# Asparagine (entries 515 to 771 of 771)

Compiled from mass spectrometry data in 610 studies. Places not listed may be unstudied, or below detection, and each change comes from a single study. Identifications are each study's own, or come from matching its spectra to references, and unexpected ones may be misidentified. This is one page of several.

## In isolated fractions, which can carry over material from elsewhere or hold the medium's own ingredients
- cultured cells, culture medium (Acutalibacter muris) | 1 study
- cultured cells, culture medium (Akkermansia muciniphila) | 1 study
- egg, polar extract (Apis mellifera) | 1 study
- cultured cells, culture medium (Bacteroides caecimuris) | 1 study
- cultured cells, culture medium (Bifidobacterium animalis) | 1 study
- cultured cells, culture medium (Blautia coccoides) | 1 study
- cultured cells, culture medium (Clostridium innocuum) | 1 study
- cultured cells, culture medium (Enterocloster clostridioformis) | 1 study
- cultured cells, culture medium (Enterococcus faecalis) | 1 study
- cultured cells, ethyl acetate extract of culture broth (Escherichia coli) | 1 study
- cultured cells, culture medium (Escherichia coli) | 1 study
- cultured cells, culture medium (Flavonifractor plautii) | 1 study
- endometrial mesenchymal stem cells, culture medium (Homo sapiens) | 1 study
- HT-29 cells, culture medium (Homo sapiens) | 1 study
- Caco-2 cells, culture medium (Homo sapiens) | 1 study
- cardiac fibroblasts, culture medium (Homo sapiens) | 1 study
- BT-474 cells, culture medium (Homo sapiens) | 1 study
- CAR-T cells, culture medium (Homo sapiens) | 1 study
- erythrocyte culture medium, culture medium (Homo sapiens) | 1 study
- erythrocyte culture medium, culture medium (Homo sapiens with Babesia divergens) | 1 study
- lymphoblastoid cell lines, culture medium (Homo sapiens) | 1 study
- neural progenitor cells, culture medium (Homo sapiens) | 1 study
- cultured cells, culture medium (Limosilactobacillus reuteri) | 1 study
- cultured cells, culture medium (Muribaculum intestinale) | 1 study
- C2C12 myotubes, culture medium (Mus musculus) | 1 study
- HL-1 cells, culture medium (Mus musculus) | 1 study
- heart interstitial fluid, interstitial fluid (Mus musculus) | 1 study
- kidney interstitial fluid, interstitial fluid (Mus musculus) | 1 study
- liver interstitial fluid, interstitial fluid (Mus musculus) | 1 study
- lung interstitial fluid, interstitial fluid (Mus musculus) | 1 study
- mesenchymal stem cells, cytosol (Mus musculus) | 1 study
- mesenchymal stem cells, mitochondria (Mus musculus) | 1 study
- brain, tissue homogenate supernatant (Mus musculus with Staphylococcus aureus) | 1 study
- galea, tissue homogenate supernatant (Mus musculus with Staphylococcus aureus) | 1 study
- periprosthetic tissue, tissue homogenate supernatant (Mus musculus with Staphylococcus aureus) | 1 study
- cultured cells, culture medium (Streptococcus mutans) | 1 study
- HEC-1-A cells, culture medium (Streptococcus pyogenes with Homo sapiens) | 1 study
- cultured cells, culture medium (Veillonella parvula) | 1 study
- surface seawater, particulate matter (microbial community) | 1 study
- reactor water, culture medium (microbial community) | 1 study

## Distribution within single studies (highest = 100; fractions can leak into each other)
- Canis lupus familiaris: duodenum 100, ileum 23, rectum 5, colon 4
- Quercus ilex: root 100, acorn 75, leaf 29
- Mus musculus: heart 100, lung 53, kidney 49, liver 31
- Mus musculus: heart interstitial fluid interstitial fluid 100, kidney interstitial fluid interstitial fluid 96, liver interstitial fluid interstitial fluid 55, lung interstitial fluid interstitial fluid 40
- Homo sapiens: HK-2 cells 100, 786-M2A cells 26, 786-M1A cells 23, 786-O cells 20

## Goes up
- dimethyl-α-KG vs none, Idh3b siRNA, day 7 of differentiation — mouse 3T3-L1 cells — 1.6× (n=3)
- 1 mM dimethyl-alpha-ketoglutarate vs vehicle (methyl acetate) — human 8988T pancreatic cancer cells — 2.6× (n=3)
- glutamine deprivation (24 h) vs untreated — human BIN-67 ovarian cancer cells — 2.2× (n=4)
- 60 min vs 0 min of insulin infusion, late fasting — blood plasma of fasting northern elephant seals — 1.9× (n=4)
- ozone vs air exposure, both on normal drinking water — serum of adult male C57BL/6J mice — 1.5× (n=8)
- LPS + IFN-gamma (18 h) vs untreated, in wild-type cells — bone marrow-derived macrophages from mice — 2.4× (n=4)
- heat-killed vs live E. coli (MOI 25, 18 h) — bone marrow-derived macrophages from mice — 1.7× (n=3)
- heat-killed E. coli (18 h) vs untreated, wild type — bone marrow-derived macrophages differentiated in culture from mice — 2.4× (n=3)
- heat-killed vs live E. coli (18 h), wild type — bone marrow-derived macrophages differentiated in culture from mice — 1.6× (n=7)
- bleomycin (1 week) vs saline — bronchoalveolar lavage fluid of adult male C57BL/6 mice — 2× (n=6)
- bleomycin (2 weeks) vs saline — bronchoalveolar lavage fluid of adult male C57BL/6 mice — 1.8× (n=6)
- 40 uM Fasnall vs untreated — human BT-474 breast cancer cells (intracellular metabolites) — 1.7× (n=3)
- streptomycin treatment vs untreated — cecal contents of adult C57BL/6 mice — 3.1× (n=4)
- high-fat diet (placebo water) vs chow diet — cecal contents of 129S1/SvImJ mice — 3.8× (n=4)
- high-fat diet (placebo water) vs chow diet — cecal contents of C57BL/6J mice — 36× (n=3)
- metronidazole vs placebo, both on high-fat diet — cecal contents of 129S1/SvImJ mice — 2.3× (n=4)
- vancomycin vs placebo, both on high-fat diet — cecal contents of 129S1/SvImJ mice — 3.7× (n=4)
- DSS colitis (1.5% DSS for 5 days) vs control — cecal contents of C57BL/6 mice — 40× (n=5)
- ampicillin vs vehicle, both with mock gavage — cecum tissue of 8-week-old female C57BL/6J mice — 2× (n=5)
- intestinal epithelium-specific TIGAR knockout vs wild type, both with DSS — colon tissue of TIGAR-floxed mice — 1.7× (n=3)
- amoxicillin vs vehicle — luminal contents of the colon of C57BL/6 mice — 12× (n=5)
- tetracycline withdrawal (48 h) vs 48 h tetracycline treatment — human cells with tetracycline-regulated MYC expression — 1.8× (n=3)
- VISA mutant 3 vs parent strain MM66 — cells of Staphylococcus aureus hVISA strain MM66 — 2.6× (n=3)
- salinity 41 vs salinity 32, both at 4 °C — axenic cultures of the sea-ice diatom Nitzschia lecointei — 1.5× (n=3)
- 4 °C vs -1 °C, both at salinity 32 — axenic cultures of the sea-ice diatom Nitzschia lecointei — 1.8× (n=3)
- 4 °C vs -1 °C, both at salinity 41 — axenic cultures of the sea-ice diatom Nitzschia lecointei — 2.1× (n=3)
- rapamycin vs DMSO, wild-type — Saccharomyces cerevisiae cells grown in YPAD medium — 10× (n=4)
- rapamycin vs DMSO, gem1 knockout — Saccharomyces cerevisiae cells grown in YPAD medium — 4.7× (n=4)
- 4 h methionine removal vs 0 h (methionine-supplemented) — met6 knockout Saccharomyces cerevisiae CEN.PK cells — 4.1× (n=3)
- 15 h methionine removal vs 0 h (methionine-supplemented) — met6 knockout Saccharomyces cerevisiae CEN.PK cells — 4.4× (n=3)
- 2 h after SAM withdrawal vs 0 h — SAM1 SAM2 double-knockout Saccharomyces cerevisiae cells (CEN.PK) — 1.8× (n=3)
- 4 h after SAM withdrawal vs 0 h — SAM1 SAM2 double-knockout Saccharomyces cerevisiae cells (CEN.PK) — 3.4× (n=3)
- 6 h after SAM withdrawal vs 0 h — SAM1 SAM2 double-knockout Saccharomyces cerevisiae cells (CEN.PK) — 4.9× (n=3)
- 15 h after SAM withdrawal vs 0 h — SAM1 SAM2 double-knockout Saccharomyces cerevisiae cells (CEN.PK) — 3.9× (n=3)
- 400 µM H2O2 (30 min) vs untreated — Salmonella enterica cells grown in MOPS-glucose minimal medium — 6.3× (n=5)
- stromal cell conditioned medium vs unconditioned medium — culture medium conditioned by mouse OP9 stromal cells vs DMEM culture medium incubated without cells — 9.3× (n=5)
- early stage ESCC tumour vs normal tissue — esophageal mucosa tissue from people with or without esophageal squamous cell carcinoma — 2× (n=16)
- exclusive enteral nutrition diet vs omnivore diet — stool of healthy adult volunteers — 12× (n=10)
- week 4 vs week 1 after diagnosis — stool of people with primary Clostridioides difficile infection — 3.8× (n=36)
- ketogenic diet vs standard diet — feces of AOM/DSS-treated C57BL/6 mice with a humanized gut microbiome — 24× (n=8)
- high temperature vs control temperature, 7 days — flag leaves of bread wheat cultivar Sonalika — 2.7× (n=6)
- muscle insulin receptor knockout vs control, both saline-treated — gastrocnemius muscle of mice — 1.8× (n=5)
- muscle insulin receptor and IGF-1 receptor double knockout vs control, both saline-treated — gastrocnemius muscle of mice — 1.8× (n=6)
- 7 days hindlimb immobilization vs control — gastrocnemius muscle of 11-week-old male C57BL/6J mice — 1.9× (n=4)
- 48 h fasting vs control — gastrocnemius muscle of 4-month-old male C57BL/6J mice — 2× (n=4)
- Lewis lung carcinoma tumor-bearing vs control — gastrocnemius muscle of 4-month-old male C57BL/6J mice — 1.7× (n=4)
- CHCHD10 S55L mutant vs wild type at 125 days — heart tissue of mice — 2.6× (n=6)
- CHCHD10 S55L mutant vs wild type at 225 days — heart tissue of mice — 2.3× (n=5)
- TB-peptide after LPS vs LPS alone (3 mg/kg LPS, 18 h) — hearts of young adult (10-week-old) male C57BL/6J mice — 2× (n=6)
- CHCHD10 S59L/+ knock-in vs wild type — heart of symptomatic mice — 1.7× (n=12)
- 240 min vs baseline of perfusion, warm ischemia kidneys — perfusate of isolated pig kidneys perfused normothermically with autologous whole blood — 2.5× (n=6)
- 4 h of perfusion vs baseline in control kidneys — red blood cell based perfusate of isolated normothermically perfused pig kidneys — 45× (n=3)
- 4 h of perfusion vs baseline in warm ischemia kidneys — red blood cell based perfusate of isolated normothermically perfused pig kidneys — 12× (n=3)
- 4 h of perfusion vs baseline in cold ischemia kidneys — red blood cell based perfusate of isolated normothermically perfused pig kidneys — 22× (n=4)
- 60 min of perfusion vs baseline, kidneys donated after circulatory death — perfusate of normothermically perfused human kidneys donated after circulatory death and not used for transplantation — 16× (n=4)
- 2 h of perfusion vs baseline, kidneys donated after circulatory death — perfusate of normothermically perfused human kidneys donated after circulatory death and not used for transplantation — 26× (n=4)
- 4 h of perfusion vs baseline, kidneys donated after circulatory death — perfusate of normothermically perfused human kidneys donated after circulatory death and not used for transplantation — 34× (n=4)
- 2.0% PEG6000 vs no PEG6000 in wild type — leaves of in vitro cultured hybrid aspen T89 shoots — 3.6× (n=5)
- 2.0% PEG6000 vs no PEG6000 in AtGolS2 line 5 — leaves of in vitro cultured hybrid aspen T89 shoots — 3.7× (n=5)
- M-CMV infection (partial green recovery stage) vs uninfected control — leaves of Nicotiana tabacum (White Burley) plants — 31× (n=4)
- M-CMV infection (vein clearing stage) vs uninfected control — leaves of Nicotiana tabacum (White Burley) plants — 22× (n=4)
- M-CMV infection (white chlorosis stage) vs uninfected control — leaves of Nicotiana tabacum (White Burley) plants — 42× (n=4)
- elevated temperature (+2 C) vs ambient temperature, 50 days — leaves of field-grown Panicum maximum plants — 7.7× (n=4)
- 38°C vs 28°C growth, mock-inoculated — leaves of 14-day-old maize plants — 23× (n=5)
- streptozotocin-induced diabetes vs non-diabetic, both on normal control diet — liver of adult male C57BL/6J mice fasted 16 h and then fed a liquid diet — 1.8× (n=8)
- iron dextran infusion vs saline infusion, without irradiation — liver of adult mice — 2.9× (n=4)
- antimicrobials vs untreated control — liver of adult zebrafish — 2.4× (n=8)
- ischemic acute kidney injury (24 h) vs sham surgery (24 h) — lung of adult male C57BL/6 mice — 1.6× (n=10)
- PIK3CA E545K mutant vs wild type — human MCF7 breast cancer cells with PIK3CA — 2.8× (n=5)
- homocysteine medium (24 h) vs methionine medium — human MDA-MB-468 breast cancer cells — 2.1× (n=4)
- adaptation to 25 uM cystine for 4 weeks vs control — human MiaPaCa-2 pancreatic cancer cells — 1.7× (n=3)
- BCS plus copper chloride vs BCS alone — human MOLT16 leukemia cells — 5.4× (n=3)
- day 14 vs day 3 post-infection — periprosthetic tissue homogenate supernatant from C57BL/6J mice with S. aureus prosthetic joint infection — 2.4× (n=5)
- 4 °C with agitation vs 22 °C with agitation, day 14 of storage — donated human platelet concentrates in plasma — 1.9× (n=8)
- 4 °C without agitation vs 22 °C with agitation, day 14 of storage — donated human platelet concentrates in plasma — 2× (n=8)
- Pgc1-alpha overexpression vs Tug1 knockdown alone — differentiated mouse podocyte cell line cells — 1.7× (n=3)
- BCS plus copper chloride vs BCS alone — human REH leukemia cells — 3.7× (n=3)
- germinated 24 h (30 °C, 6 h light, 110% water) vs soaked 5 h — seeds of cowpea (Vigna unguiculata) — 2.1× (n=3)
- 35 °C vs 25 °C germination, both dark and 80% water — seeds of cowpea (Vigna unguiculata) — 2.6× (n=3)
- 35 °C vs 25 °C germination, both 12 h light and 140% water — seeds of cowpea (Vigna unguiculata) — 1.6× (n=3)
- early imbibition at 25°C (12 h) vs dry seeds — seeds of Lens culinaris cv. Anicia — 2.7× (n=3)
- late (24 h) vs early (12 h) imbibition at 25°C — seeds of Lens culinaris cv. Anicia — 2.1× (n=3)
- early imbibition at 30°C (8 h) vs dry seeds — seeds of Lens culinaris cv. Anicia — 3.1× (n=3)
- late (24 h) vs early (8 h) imbibition at 30°C — seeds of Lens culinaris cv. Anicia — 2× (n=3)
- acc1-5 mutant vs wild type — 12-day-old Arabidopsis thaliana Col-0 seedlings — 6.5× (n=7)
- muscle insulin receptor and IGF-1 receptor double knockout vs control — skeletal muscle of mice — 2.4× (n=6)
- ZT22 vs ZT10 in wild type — quadriceps muscle of 8-month-old male mice — 2.6× (n=3)
- 10 Gy irradiation vs not irradiated, both iron-infused — spleen of mice — 1.6× (n=5)
- 11 Gy irradiation vs not irradiated, both iron-infused — spleen of mice — 1.8× (n=5)
- geothermally impacted station 2 vs station 4 — particulate matter collected on 0.2 µm filters from surface seawater off Hawai'i Island — 3.4× (n=3)
- AP20187 24 h vs vehicle, wild-type ATF4 — human U2OS osteosarcoma cells with AP20187-dimerizable PERK — 1.6× (n=3)
- 22 h cold ischemia vs no ischemia, urine from second hour of perfusion — urine from isolated normothermically perfused pig kidneys — 2.9× (n=6)
- cholelithiasis with Liver-Gallbladder Damp-Heat syndrome vs healthy — urine of adults with cholelithiasis vs urine of adults — 1.9× (n=28)

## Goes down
- MDI differentiation day 2 vs undifferentiated — mouse 3T3-L1 cells — 1.7× (n=3)
- 786-M1A ccRCC cells vs HK2 renal epithelial cells — human 786-M1A clear cell renal carcinoma metastatic cells cultured in Plasmax with 2.5% FBS vs human HK2 renal proximal tubule epithelial cells cultured in Plasmax with 2.5% FBS — 3.1× (n=12)
- 786-M2A ccRCC cells vs HK2 renal epithelial cells — human 786-M2A clear cell renal carcinoma metastatic cells cultured in Plasmax with 2.5% FBS vs human HK2 renal proximal tubule epithelial cells cultured in Plasmax with 2.5% FBS — 2.9× (n=12)
- 786-O ccRCC cells vs HK2 renal epithelial cells — human 786-O clear cell renal carcinoma cells cultured in Plasmax with 2.5% FBS vs human HK2 renal proximal tubule epithelial cells cultured in Plasmax with 2.5% FBS — 3.8× (n=12)
- ranolazine vs no ranolazine in vemurafenib-resistant cells — human A375 melanoma cells — 2.2× (n=4)
- mild starvation medium for 16 h vs control medium — human A549 lung carcinoma cells — 1.9× (n=4)
- ascorbate vs no ascorbate (24 h) — unpaired adult female Schistosoma mansoni worms cultured in vitro — 1.5× (n=5)
- high-dose glucagon infusion 4 h vs before infusion — blood plasma of healthy adults with overweight or obesity — 1.6× (n=10)
- lysine alpha-oxidase (150 U/kg, 7 h) vs PBS — blood plasma of Aldh7a1-/- mice fed a 0.9% lysine diet — 1.5× (n=3)
- immediately after sprint-interval exercise vs before exercise — blood plasma of untrained adult men in the sprint-interval exercise arm — 1.5× (n=10)
- TgLC vs TgL mice after tamoxifen, both fed — serum of adult mice — 1.7× (n=4)
- fasted vs fed in TgL mice after tamoxifen — serum of adult mice — 1.6× (n=4)
- killed Citrobacter rodentium (4 h) vs untreated — bone marrow-derived macrophages from mice — 4.3× (n=4)
- β-glucan training then LPS restimulation vs naive — bone marrow-derived macrophages from C57BL/6 mice, differentiated in culture with M-CSF — 1.5× (n=8)
- nurses aged 7-10 days vs newly emerged workers — brains of honeybee workers — 1.9× (n=15)
- new foragers vs newly emerged workers — brains of honeybee workers — 1.7× (n=11)
- experienced foragers vs newly emerged workers — brains of honeybee workers — 2.5× (n=11)
- 0.05 µM rotenone vs untreated (24 h) — human BT-474 breast cancer cells — 1.8× (n=3)
- 0.1 µM rotenone vs untreated (24 h) — human BT-474 breast cancer cells — 1.7× (n=3)
- 1 µM rotenone vs untreated (24 h) — human BT-474 breast cancer cells — 1.7× (n=3)
- 2 µM rotenone vs untreated (24 h) — human BT-474 breast cancer cells — 1.7× (n=3)
- 5 µM rotenone vs untreated (24 h) — human BT-474 breast cancer cells — 1.6× (n=3)
- 1 µM Fasnall vs vehicle — human BT-474 breast cancer cells — 1.7× (n=3)
- 5 µM Fasnall vs vehicle — human BT-474 breast cancer cells — 1.9× (n=3)
- 10 µM Fasnall vs vehicle — human BT-474 breast cancer cells — 1.6× (n=3)
- MCJ knockout vs wild type — CD8 CAR-T cells generated in vitro from mouse lymph node and spleen T cells — 2.8× (n=3)
- five-member bacterial community vs germ-free — cecal contents of adult male Swiss Webster mice — 17× (n=9)
- six-member bacterial community vs germ-free — cecal contents of adult male Swiss Webster mice — 25× (n=9)
- conventional microbiota vs germ-free — cecal contents of adult male Swiss Webster mice — 2.8× (n=3)
- Bacteroides thetaiotaomicron mono-colonization vs germ-free — cecal contents of adult male Swiss Webster mice — 8.8× (n=4); this study has 2 more such comparisons
- simplified microbiota colonization vs germ-free — cecum content of 12-week-old mice — 18× (n=8)
- SPF microbiota colonization vs germ-free — cecum content of 12-week-old mice — 51× (n=7)
- 14SM colonization vs germ-free, both on fiber-free diet — cecal contents of BALB/c mice colonized with a 14-member synthetic human gut microbiota vs cecal contents of germ-free BALB/c mice — 56× (n=4)
- 14SM colonization vs germ-free, both on fiber-rich diet — cecal contents of BALB/c mice colonized with a 14-member synthetic human gut microbiota vs cecal contents of germ-free BALB/c mice — 37× (n=4)
- Fragile X syndrome vs typically developing — postmortem cortex of adult human males — 1.7× (n=6)
- day 18 of induction therapy (including pegylated asparaginase) vs diagnosis before treatment — cerebrospinal fluid of pediatric acute lymphoblastic leukemia patients — 7.2× (n=57)
- start of consolidation II vs diagnosis before treatment — cerebrospinal fluid of pediatric acute lymphoblastic leukemia patients — 18× (n=57)
- 11 Gy irradiation vs not irradiated, both after saline infusion — colon of mice — 2.4× (n=4)
- 5% D-tagatose vs no D-tagatose, both with 0.2% glucose — Streptococcus gordonii DL1 cells grown in chemically defined medium with 0.2% glucose — 1.6× (n=4)
- Clostridium innocuum culture vs uninoculated medium — culture supernatant of Clostridium innocuum grown anaerobically in modified BHI broth vs uninoculated modified BHI broth processed like culture supernatants — 1.6× (n=4)
- Bacteroides caecimuris culture vs uninoculated medium — culture supernatant of Bacteroides caecimuris grown anaerobically in modified BHI broth vs uninoculated modified BHI broth processed like culture supernatants — 13× (n=4)
- Turicimonas muris culture vs uninoculated medium — culture supernatant of Turicimonas muris grown anaerobically in modified BHI broth vs uninoculated modified BHI broth processed like culture supernatants — 61× (n=4)
- Blautia coccoides culture vs uninoculated medium — culture supernatant of Blautia coccoides grown anaerobically in modified BHI broth vs uninoculated modified BHI broth processed like culture supernatants — 5.6× (n=4)
- 0.15 mM MnCl2 vs untreated — Bacillus subtilis mneP mneS mutant cells grown in LB — 36× (n=3)
- 0.15 mM MnCl2 vs untreated — Bacillus subtilis yqgC sodA double mutant cells grown in LB — 32× (n=3)
- yqgC sodA mutant vs wild type, both with 0.15 mM MnCl2 — Bacillus subtilis yqgC sodA double mutant cells grown in LB vs Bacillus subtilis CU1065 cells grown in LB — 43× (n=3)
- 0.15 mM MnCl2 for 60 min vs untreated, mneP mneS deletion — Bacillus subtilis CU1065 cells grown in LB — 20× (n=3)
- 0.15 mM MnCl2 for 60 min vs untreated, yqgC sodA deletion — Bacillus subtilis CU1065 cells grown in LB — 20× (n=3)
- 48 h vs 6 h of growth in CHG-R medium — anaerobic liquid cultures of Eggerthella lenta (cells and medium) — 1.5× (n=3)
- 48 h vs 6 h of growth in CHG medium — anaerobic liquid cultures of Fusobacterium nucleatum (cells and medium) — 15× (n=3)
- 48 h vs 6 h of growth in Gifu medium — anaerobic liquid cultures of Fusobacterium nucleatum (cells and medium) — 2.1× (n=3)
- 48 h vs 6 h of growth in Mega medium — anaerobic liquid cultures of Fusobacterium nucleatum (cells and medium) — 14× (n=3)
- high-dose P-SSP7 infection vs no virus, 36 h — non-axenic Prochlorococcus MED4 cultures with associated heterotrophic bacteria — 4.5× (n=3)
- Bacteroides acidifaciens colonization vs germ-free — feces of germ-free C57BL/6 mice — 23× (n=4)
- Clostridia consortium colonization vs germ-free — feces of germ-free C57BL/6 mice — 4.7× (n=4)
- Escherichia coli colonization vs germ-free — feces of germ-free C57BL/6 mice — 23× (n=3)
- healthy human fecal microbiota transplantation vs untreated — feces of gnotobiotic C57BL/6 mice colonized with ulcerative colitis patient gut microbiota — 2.9× (n=9)
- six-member bacterial community vs germ-free — feces of adult male Swiss Webster mice — 8.3× (n=3)
- conventional microbiota vs germ-free — feces of adult male Swiss Webster mice — 9.1× (n=3)
- Bacteroides thetaiotaomicron mono-colonization vs germ-free — feces of adult male Swiss Webster mice — 8.8× (n=4)
- Clostridium sporogenes mono-colonization vs germ-free — feces of adult male Swiss Webster mice — 1.6× (n=4)
- Citrobacter portucalensis mono-colonization vs germ-free — feces of adult male Swiss Webster mice — 8.8× (n=8)
- Crohn's disease vs healthy controls — human feces — 1.8× (n=27)
- high-cellulose purified diet with 1.9% inulin vs low-fiber purified diet, both with anti-PD-1 — feces of female C57BL/6J mice bearing subcutaneous tumors — 2.2× (n=6)
- high-cellulose purified diet with 8% inulin vs low-fiber purified diet, both with anti-PD-1 — feces of female C57BL/6J mice bearing subcutaneous tumors — 13× (n=6)
- Altered Schaedler flora colonization vs germ-free — feces of adult male C57BL/6 mice — 1.9× (n=6)
- specific pathogen free microbiota vs germ-free — feces of adult male C57BL/6 mice — 28× (n=6)
- LPS (1 mg/kg, 18 h) vs sham control — hearts of aged (24-month-old) male C57BL/6J mice — 1.9× (n=5)
- LPS (3 mg/kg, 18 h) vs sham control — hearts of young adult (10-week-old) male C57BL/6J mice — 1.8× (n=6)
- SDHB knockout vs wild type — human HEK293T cells — 13× (n=6)
- UQCRC1 knockout vs wild type — human HEK293T cells — 4.9× (n=6)
- SNAT2 knockout (no doxycycline) vs SNAT2 re-expressed (doxycycline) — mouse HY15549 iSNAT2 KPC pancreatic cancer cells (endogenous Slc38a2 deleted, dox-inducible human SLC38A2) — 6.3× (n=5)
- DON vs untreated — HY19636 mouse pancreatic ductal adenocarcinoma cells — 1.8× (n=3)
- DRP-104 vs untreated — HY19636 mouse pancreatic ductal adenocarcinoma cells — 3.2× (n=3)
- Dars2 knockout vs control, both Dars2 fl/fl mice given tamoxifen — intestinal epithelial cells from the proximal small intestine of adult Dars2 fl/fl mice — 1.8× (n=8)
- 22 h cold ischemia vs no ischemia, after 240 min of perfusion — perfusate of isolated pig kidneys perfused normothermically with autologous whole blood — 2.2× (n=6)
- 60 min warm ischemia vs no ischemia, after 240 min of perfusion — perfusate of isolated pig kidneys perfused normothermically with autologous whole blood — 3.8× (n=6)
- 22 h cold ischemia vs no ischemia, after 60 min of perfusion — perfusate of isolated pig kidneys perfused normothermically with autologous whole blood — 1.6× (n=6)
- 60 min warm ischemia vs no ischemia, after 60 min of perfusion — perfusate of isolated pig kidneys perfused normothermically with autologous whole blood — 4× (n=6)
- warm ischemia vs control kidneys, at 4 h of perfusion — red blood cell based perfusate of isolated normothermically perfused pig kidneys — 3.5× (n=3)
- cold ischemia vs control kidneys, at 4 h of perfusion — red blood cell based perfusate of isolated normothermically perfused pig kidneys — 2× (n=3)
- warm ischemia vs control kidneys, at 1 h of perfusion — red blood cell based perfusate of isolated normothermically perfused pig kidneys — 6.8× (n=3)
- surviving consortium-inoculated vs control caterpillars — whole third instar Duponchelia fovealis caterpillars — 10× (n=3)
- CID661578 (10 µM, 24 h) vs DMSO — whole 5 dpf zebrafish larvae (pools of 10) — 1.7× (n=6)
- drought for 14 days vs well-watered, hda6 mutant — rosette leaves of 3-week-old Arabidopsis thaliana Col-0 (DR5 line) plants — 6.4× (n=4)
- ischemic cardiomyopathy vs donor, males — left ventricular myocardium of human hearts — 1.8× (n=7)
- continuous isoflurane anesthesia vs cervical dislocation — liver of adult male C57BL/6J mice — 1.6× (n=8)
- pentobarbital anesthesia vs cervical dislocation — liver of adult male C57BL/6J mice — 1.6× (n=8)
- day 28 vs day 7 after birth — liver of C57BL/6 mice — 2× (n=5)
- day 56 vs day 7 after birth — liver of C57BL/6 mice — 1.9× (n=5)
- Fasnall (6 h) vs control — liver of adult female NSG mice — 1.6× (n=3)
- hypoxia vs normoxia — mitochondrial fraction of mouse bone marrow mesenchymal stem cells, cultured — 1.5× (n=4)
- BCS vs vehicle — human MOLT16 leukemia cells — 5.3× (n=3)
- Leishmania donovani infection (12 h) vs uninfected — human monocyte-derived macrophages differentiated with M-CSF — 2.5× (n=7)
- Leishmania donovani infection (36 h) vs uninfected — human monocyte-derived macrophages differentiated with M-CSF — 4.3× (n=5)
- maturity period vs expansion period — mother bulbs of field-grown Corydalis yanhusuo — 2.3× (n=3)
- BCS vs vehicle — human REH leukemia cells — 3.6× (n=3)
- 3 °C and salinity 21 vs 0 °C and salinity 35 — particulate matter from incubated surface seawater microbial community, western Antarctic Peninsula — 1.7× (n=3)
- nitrogen deficiency vs nitrogen sufficient, both well watered — shoots of Arabidopsis thaliana accession Col-0 — 5× (n=6)
- combined drought and nitrogen deficiency vs well watered nitrogen sufficient — shoots of Arabidopsis thaliana accession Col-0 — 1.9× (n=8)
- nitrogen deficiency vs nitrogen sufficient, both well watered — shoots of Arabidopsis thaliana accession Bur-0 — 6.7× (n=7)
- combined drought and nitrogen deficiency vs well watered nitrogen sufficient — shoots of Arabidopsis thaliana accession Bur-0 — 3.5× (n=7); this study has 2 more such comparisons
- cecal ligation and puncture vs sham, both given 12C-serine — spleen of mice — 1.6× (n=4)
- males vs females, both 5 days old — whole adult Drosophila melanogaster flies — 2.1× (n=3)

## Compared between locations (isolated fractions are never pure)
- cerebellum vs cerebral cortex, both 16 weeks old — Mus musculus — 1.6× lower (n=16)
- colon vs ileum — intestinal contents of healthy adult dogs — 2.4× lower (n=6)
- ileum vs duodenum — intestinal contents of healthy adult dogs — 4.5× lower (n=6)
- kidney vs liver — Mus musculus — 2.9× higher (n=3)
- kidney vs heart — Mus musculus — 2.8× lower (n=8)
- leaf vs acorn — Quercus ilex — 1.8× lower (n=3)
- liver vs heart — Mus musculus — 3.7× lower (n=8)
- liver vs heart interstitial fluid — Mus musculus interstitial fluid — 2.4× lower (n=8)
- lung vs heart — Mus musculus — 1.9× lower (n=7)
- lung vs heart interstitial fluid — Mus musculus interstitial fluid — 1.8× lower (n=8)
- portal vein vs cardiac plasma, 129S1 mice — Mus musculus — 1.7× higher (n=6)
- root vs leaf — Quercus ilex — 2.8× higher (n=3)
- sea-ice meltwater vs seawater — particulate matter from sea-ice meltwater near Palmer Station, western Antarctic Peninsula vs particulate matter from surface seawater near Palmer Station, western Antarctic Peninsula — 8.7× lower (n=3)
- 175 m vs deep chlorophyll maximum — suspended particulate matter from the North Pacific Subtropical Gyre collected on 0.2 um filters — 2.4× lower (n=33)
- CNS vs spleen, on copper replete diet — Homo sapiens — 1.8× lower (n=6)